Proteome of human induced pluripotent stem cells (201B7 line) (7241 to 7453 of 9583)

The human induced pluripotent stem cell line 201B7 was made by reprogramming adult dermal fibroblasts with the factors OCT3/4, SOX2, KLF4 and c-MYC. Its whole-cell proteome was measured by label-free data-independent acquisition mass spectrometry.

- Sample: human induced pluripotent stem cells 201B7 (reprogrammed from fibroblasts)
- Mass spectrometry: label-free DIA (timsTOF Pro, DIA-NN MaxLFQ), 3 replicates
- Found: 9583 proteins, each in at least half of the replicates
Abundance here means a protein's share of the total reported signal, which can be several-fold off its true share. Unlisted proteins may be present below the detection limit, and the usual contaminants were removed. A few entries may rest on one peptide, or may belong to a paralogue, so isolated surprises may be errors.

7241. SLC38A9 Neutral amino acid transporter 9 — 11 ppm
7242. USP42 Ubiquitin carboxyl-terminal hydrolase 42 — 11 ppm
7243. UQCC5 Ubiquinol-cytochrome c reductase complex assembly factor 5 — 11 ppm
7244. ACVR1 Activin receptor type-1 — 11 ppm
7245. ITFG1 T-cell immunomodulatory protein — 11 ppm
7246. EURL Protein EURL homolog — 11 ppm
7247. SLC27A6 Long-chain fatty acid transport protein 6 — 11 ppm
7248. OSBPL6 Oxysterol-binding protein-related protein 6 — 11 ppm
7249. KLHL36 Kelch-like protein 36 — 11 ppm
7250. RGPD5 RANBP2-like and GRIP domain-containing protein 5/6 — 11 ppm
7251. CTIF CBP80/20-dependent translation initiation factor — 11 ppm
7252. FBXO17 F-box only protein 17 — 11 ppm
7253. ZNF398 Zinc finger protein 398 — 11 ppm
7254. CRY2 Cryptochrome-2 — 11 ppm
7255. NRIP1 Nuclear receptor-interacting protein 1 — 11 ppm
7256. MAP4K2 Mitogen-activated protein kinase kinase kinase kinase 2 — 11 ppm
7257. KHDRBS2 KH domain-containing, RNA-binding, signal transduction-associated protein 2 — 11 ppm
7258. PGBD5 PiggyBac transposable element-derived protein 5 — 11 ppm
7259. VAMP7 Vesicle-associated membrane protein 7 — 11 ppm
7260. RYR2 Ryanodine receptor 2 — 11 ppm
7261. JAZF1 Juxtaposed with another zinc finger protein 1 — 11 ppm
7262. DMD Dystrophin — 11 ppm
7263. PFKFB3 6-phosphofructo-2-kinase/fructose-2,6-bisphosphatase 3 — 11 ppm
7264. DALRD3 DALR anticodon-binding domain-containing protein 3 — 11 ppm
7265. RND3 Rho-related GTP-binding protein RhoE — 11 ppm
7266. TRMT61B tRNA (adenine(58)-N(1))-methyltransferase, mitochondrial — 11 ppm
7267. KIF21B Kinesin-like protein KIF21B — 11 ppm
7268. GLS2 Glutaminase liver isoform, mitochondrial — 11 ppm
7269. LGMN Legumain — 11 ppm
7270. MED26 Mediator of RNA polymerase II transcription subunit 26 — 11 ppm
7271. FAM83G Protein FAM83G — 11 ppm
7272. KLHL18 Kelch-like protein 18 — 11 ppm
7273. NEK1 Serine/threonine-protein kinase Nek1 — 11 ppm
7274. CNKSR1 Connector enhancer of kinase suppressor of ras 1 — 11 ppm
7275. ZNF552 Zinc finger protein 552 — 11 ppm
7276. PGPEP1 Pyroglutamyl-peptidase 1 — 11 ppm
7277. ZNF280D Zinc finger protein 280D — 11 ppm
7278. LYRM2 LYR motif-containing protein 2 — 11 ppm
7279. GPATCH2L G patch domain-containing protein 2-like — 11 ppm
7280. TNS3 Tensin-3 — 11 ppm
7281. TMEM63B Mechanosensitive cation channel TMEM63B — 11 ppm
7282. EIF4E3 Eukaryotic translation initiation factor 4E type 3 — 11 ppm
7283. ZNF165 Zinc finger protein 165 — 11 ppm, detected in 2 of 3
7284. NFKBIE NF-kappa-B inhibitor epsilon — 11 ppm
7285. KLHL5 Kelch-like protein 5 — 11 ppm
7286. FAN1 Fanconi-associated nuclease 1 — 11 ppm
7287. CALB2 Calretinin — 11 ppm
7288. FBXL20 F-box/LRR-repeat protein 20 — 11 ppm
7289. RWDD3 RWD domain-containing protein 3 — 11 ppm
7290. CARD19 Caspase recruitment domain-containing protein 19 — 11 ppm
7291. RUNDC1 RUN domain-containing protein 1 — 11 ppm
7292. GET1 Guided entry of tail-anchored proteins factor 1 — 11 ppm
7293. TPRG1L Tumor protein p63-regulated gene 1-like protein — 11 ppm
7294. MMP16 Matrix metalloproteinase-16 — 11 ppm
7295. DSE Dermatan-sulfate epimerase — 11 ppm
7296. PTOV1 Prostate tumor-overexpressed gene 1 protein — 11 ppm
7297. CMTM4 CKLF-like MARVEL transmembrane domain-containing protein 4 — 11 ppm
7298. ULK1 Serine/threonine-protein kinase ULK1 — 11 ppm
7299. TRMT13 tRNA:m(4)X modification enzyme TRM13 homolog — 11 ppm
7300. TBC1D31 TBC1 domain family member 31 — 11 ppm
7301. GRID2 Glutamate receptor ionotropic, delta-2 — 11 ppm
7302. PWWP3A PWWP domain-containing DNA repair factor 3A — 11 ppm
7303. EFR3A Protein EFR3 homolog A — 11 ppm
7304. CYP27A1 Sterol 26-hydroxylase, mitochondrial — 11 ppm
7305. AP1AR AP-1 complex-associated regulatory protein — 11 ppm
7306. CPT1C Palmitoyl thioesterase CPT1C — 11 ppm
7307. WASHC3 WASH complex subunit 3 — 11 ppm
7308. FKBP1B Peptidyl-prolyl cis-trans isomerase FKBP1B — 11 ppm
7309. TAB3 TGF-beta-activated kinase 1 and MAP3K7-binding protein 3 — 11 ppm
7310. ARHGAP27 Rho GTPase-activating protein 27 — 11 ppm
7311. RAB20 Ras-related protein Rab-20 — 11 ppm
7312. CPT1A Carnitine O-palmitoyltransferase 1, liver isoform — 11 ppm
7313. SLC15A4 Solute carrier family 15 member 4 — 11 ppm
7314. FANCA Fanconi anemia group A protein — 11 ppm
7315. C1orf52 UPF0690 protein C1orf52 — 11 ppm
7316. NDST1 Bifunctional heparan sulfate N-deacetylase/N-sulfotransferase 1 — 11 ppm
7317. HLA-DOA HLA class II histocompatibility antigen, DO alpha chain — 11 ppm
7318. TOP1MT DNA topoisomerase I, mitochondrial — 11 ppm, detected in 2 of 3
7319. ETV3 ETS translocation variant 3 — 11 ppm
7320. CLN8 Protein CLN8 — 11 ppm
7321. TMC6 Transmembrane channel-like protein 6 — 11 ppm
7322. SNX7 Sorting nexin-7 — 11 ppm
7323. APOOL MICOS complex subunit MIC27 — 11 ppm
7324. CLCN6 H(+)/Cl(-) exchange transporter 6 — 11 ppm
7325. RILPL1 RILP-like protein 1 — 11 ppm
7326. UGGT2 UDP-glucose:glycoprotein glucosyltransferase 2 — 11 ppm
7327. FBXO38 F-box only protein 38 — 11 ppm
7328. UBTD1 Ubiquitin domain-containing protein 1 — 11 ppm
7329. PPP2R3C Serine/threonine-protein phosphatase 2A regulatory subunit B'' subunit gamma — 11 ppm
7330. UPF3A Regulator of nonsense transcripts 3A — 11 ppm
7331. EMILIN1 EMILIN-1 — 11 ppm, detected in 2 of 3
7332. RNASEH1 Ribonuclease H1 — 11 ppm
7333. TLCD3A TLC domain-containing protein 3A — 11 ppm
7334. RASSF3 Ras association domain-containing protein 3 — 11 ppm
7335. ZNF417 Zinc finger protein 417 — 11 ppm
7336. RAB42 Ras-related protein Rab-42 — 11 ppm
7337. AP3B2 AP-3 complex subunit beta-2 — 11 ppm
7338. STARD10 START domain-containing protein 10 — 11 ppm
7339. ZNF672 Zinc finger protein 672 — 11 ppm
7340. CENPP Centromere protein P — 11 ppm
7341. ZUP1 Zinc finger-containing ubiquitin peptidase 1 — 11 ppm
7342. CDC42EP2 Cdc42 effector protein 2 — 11 ppm
7343. SRD5A3 Polyprenal reductase — 11 ppm
7344. TAF1L Transcription initiation factor TFIID subunit 1-like — 11 ppm
7345. CCN1 CCN family member 1 — 11 ppm
7346. DDX25 ATP-dependent RNA helicase DDX25 — 11 ppm
7347. SLC9A6 Sodium/hydrogen exchanger 6 — 11 ppm
7348. SUMF1 Formylglycine-generating enzyme — 11 ppm
7349. LAMC3 Laminin subunit gamma-3 — 11 ppm
7350. ICE1 Little elongation complex subunit 1 — 11 ppm
7351. NDUFAF5 Arginine-hydroxylase NDUFAF5, mitochondrial — 11 ppm
7352. MFSD4B Sodium-dependent glucose transporter 1 — 11 ppm
7353. SPPL2C Signal peptide peptidase-like 2C — 11 ppm
7354. RHOB Rho-related GTP-binding protein RhoB — 11 ppm
7355. CDK5RAP2 CDK5 regulatory subunit-associated protein 2 — 11 ppm
7356. UAP1L1 UDP-N-acetylhexosamine pyrophosphorylase-like protein 1 — 11 ppm
7357. GPATCH11 G patch domain-containing protein 11 — 11 ppm
7358. DTX3 Probable E3 ubiquitin-protein ligase DTX3 — 11 ppm
7359. KLC3 Kinesin light chain 3 — 11 ppm
7360. BBS2 BBSome complex member BBS2 — 11 ppm
7361. CHDH Choline dehydrogenase, mitochondrial — 11 ppm
7362. CCNT2 Cyclin-T2 — 11 ppm
7363. CTSL Procathepsin L — 11 ppm
7364. MSANTD4 Myb/SANT-like DNA-binding domain-containing protein 4 — 11 ppm
7365. PABIR1 PPP2R1A-PPP2R2A-interacting phosphatase regulator 1 — 11 ppm
7366. UBN1 Ubinuclein-1 — 11 ppm
7367. THAP4 Peroxynitrite isomerase THAP4 — 11 ppm
7368. NACA4P Putative nascent polypeptide-associated complex subunit alpha-like protein — 11 ppm
7369. RTL5 Retrotransposon Gag-like protein 5 — 11 ppm
7370. CCDC106 Coiled-coil domain-containing protein 106 — 11 ppm
7371. CCDC61 Centrosomal protein CCDC61 — 11 ppm
7372. MPLKIP M-phase-specific PLK1-interacting protein — 11 ppm
7373. RAP1GAP Rap1 GTPase-activating protein 1 — 11 ppm
7374. EEF1AKMT4 EEF1A lysine methyltransferase 4 — 11 ppm
7375. DENND4A C-myc promoter-binding protein — 11 ppm, detected in 2 of 3
7376. ARHGEF9 Rho guanine nucleotide exchange factor 9 — 11 ppm
7377. KANK2 KN motif and ankyrin repeat domain-containing protein 2 — 11 ppm
7378. LAPTM4B Lysosomal-associated transmembrane protein 4B — 11 ppm
7379. DIPK1B Divergent protein kinase domain 1B — 11 ppm
7380. SFT2D2 Vesicle transport protein SFT2B — 11 ppm
7381. ALKBH8 tRNA (carboxymethyluridine(34)-5-O)-methyltransferase ALKBH8 — 11 ppm
7382. FKRP Ribitol 5-phosphate transferase FKRP — 11 ppm
7383. SENP2 Sentrin-specific protease 2 — 11 ppm
7384. ARMCX5 Armadillo repeat-containing X-linked protein 5 — 11 ppm
7385. GDF3 Growth/differentiation factor 3 — 11 ppm
7386. SLC39A11 Zinc transporter ZIP11 — 11 ppm
7387. RC3H2 Roquin-2 — 11 ppm
7388. ATXN7L1 Ataxin-7-like protein 1 — 11 ppm
7389. ARMCX4 Armadillo repeat-containing X-linked protein 4 — 11 ppm
7390. PRKD3 Serine/threonine-protein kinase D3 — 11 ppm
7391. GAL3ST3 Galactose-3-O-sulfotransferase 3 — 11 ppm
7392. DENND4B DENN domain-containing protein 4B — 11 ppm
7393. ZNF81 Zinc finger protein 81 — 11 ppm
7394. MED7 Mediator of RNA polymerase II transcription subunit 7 — 11 ppm
7395. GTF2H5 General transcription factor IIH subunit 5 — 11 ppm
7396. LYSMD1 LysM and putative peptidoglycan-binding domain-containing protein 1 — 11 ppm
7397. DNLZ DNL-type zinc finger protein — 11 ppm
7398. AMACR Alpha-methylacyl-CoA racemase — 11 ppm
7399. B4GALT5 Beta-1,4-galactosyltransferase 5 — 11 ppm
7400. ADAM15 Disintegrin and metalloproteinase domain-containing protein 15 — 11 ppm
7401. MTBP Mdm2-binding protein — 11 ppm
7402. ARHGAP28 Rho GTPase-activating protein 28 — 11 ppm
7403. SNAPC3 snRNA-activating protein complex subunit 3 — 11 ppm
7404. SECISBP2L Selenocysteine insertion sequence-binding protein 2-like — 11 ppm
7405. DMXL2 DmX-like protein 2 — 10 ppm
7406. AGAP3 Arf-GAP with GTPase, ANK repeat and PH domain-containing protein 3 — 10 ppm
7407. AMN1 Protein AMN1 homolog — 10 ppm
7408. PRDM5 PR domain zinc finger protein 5 — 10 ppm
7409. PNMA8A Paraneoplastic antigen-like protein 8A — 10 ppm
7410. USF2 Upstream stimulatory factor 2 — 10 ppm
7411. HSPA12B Heat shock 70 kDa protein 12B — 10 ppm
7412. EPC1 Enhancer of polycomb homolog 1 — 10 ppm
7413. FUOM Fucose mutarotase — 10 ppm
7414. RNF8 E3 ubiquitin-protein ligase RNF8 — 10 ppm
7415. GLRX2 Glutaredoxin-2, mitochondrial — 10 ppm
7416. COMMD1 COMM domain-containing protein 1 — 10 ppm
7417. RAB32 Ras-related protein Rab-32 — 10 ppm
7418. SSBP2 Single-stranded DNA-binding protein 2 — 10 ppm
7419. NME6 Nucleoside diphosphate kinase 6 — 10 ppm
7420. TMEM141 Transmembrane protein 141 — 10 ppm
7421. CADPS Calcium-dependent secretion activator 1 — 10 ppm
7422. DEPDC5 GATOR1 complex protein DEPDC5 — 10 ppm
7423. ZMYM5 Zinc finger MYM-type protein 5 — 10 ppm
7424. DHX30 ATP-dependent RNA helicase DHX30 — 10 ppm
7425. RGS10 Regulator of G-protein signaling 10 — 10 ppm
7426. RENBP N-acylglucosamine 2-epimerase — 10 ppm
7427. KAT2A Histone acetyltransferase KAT2A — 10 ppm
7428. MUS81 Structure-specific endonuclease subunit MUS81 — 10 ppm
7429. ELOVL1 Very long chain fatty acid elongase 1 — 10 ppm
7430. PEX5L PEX5-related protein — 10 ppm
7431. MAP4K4 Mitogen-activated protein kinase kinase kinase kinase 4 — 10 ppm
7432. PET117 Protein PET117 homolog, mitochondrial — 10 ppm
7433. CTBS Di-N-acetylchitobiase — 10 ppm
7434. ERCC4 DNA repair endonuclease XPF — 10 ppm
7435. SPOP Speckle-type POZ protein — 10 ppm
7436. HIF1A Hypoxia-inducible factor 1-alpha — 10 ppm, detected in 2 of 3
7437. SLC2A4 Solute carrier family 2, facilitated glucose transporter member 4 — 10 ppm
7438. NGRN Neugrin — 10 ppm
7439. PRKD1 Serine/threonine-protein kinase D1 — 10 ppm
7440. ZNF775 Zinc finger protein 775 — 10 ppm
7441. CDA Cytidine deaminase — 10 ppm
7442. BRMS1L Breast cancer metastasis-suppressor 1-like protein — 10 ppm
7443. FBXO45 F-box/SPRY domain-containing protein 1 — 10 ppm
7444. DPEP1 Dipeptidase 1 — 10 ppm
7445. NLRP14 NACHT, LRR and PYD domains-containing protein 14 — 10 ppm
7446. NR2C2 Nuclear receptor subfamily 2 group C member 2 — 10 ppm
7447. TUBGCP6 Gamma-tubulin complex component 6 — 10 ppm
7448. TTC39A Tetratricopeptide repeat protein 39A — 10 ppm
7449. SMO Protein smoothened — 10 ppm
7450. IRF2 Interferon regulatory factor 2 — 10 ppm
7451. FOXO3B Forkhead box protein O3B — 10 ppm
7452. OGFOD2 2-oxoglutarate and iron-dependent oxygenase domain-containing protein 2 — 10 ppm
7453. SOX12 Transcription factor SOX-12 — 10 ppm, detected in 2 of 3